**TUBB5, Tubulin beta-5 chain in Zea mays**

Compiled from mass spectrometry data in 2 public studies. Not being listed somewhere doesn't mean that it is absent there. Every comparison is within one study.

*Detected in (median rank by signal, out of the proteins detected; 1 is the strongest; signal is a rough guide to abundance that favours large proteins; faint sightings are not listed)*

• embryo [#310 of 1700 (1 study)]
• root [#690 of 5200 (1 study)]
• callus [#780 of 1400 (1 study)]

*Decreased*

• callus induced from immature embryo (one month) vs immature embryo — callus induced in culture from immature zygotic embryos of maize Tuxpeño VS-535 vs immature zygotic embryos of maize Tuxpeño VS-535 — 2.5-fold (n=3)
• callus induced from mature embryo (one month) vs mature embryo — callus induced in culture from mature zygotic embryos of maize Tuxpeño VS-535 vs mature zygotic embryos of maize Tuxpeño VS-535 — 3.8-fold (n=3)
• drought (40% field capacity) vs ambient moisture (80% field capacity), both with autoclaved inoculum — roots of greenhouse-grown maize plants inoculated with Andropogon virginicus soil rhizobiota — 2.4-fold (n=3)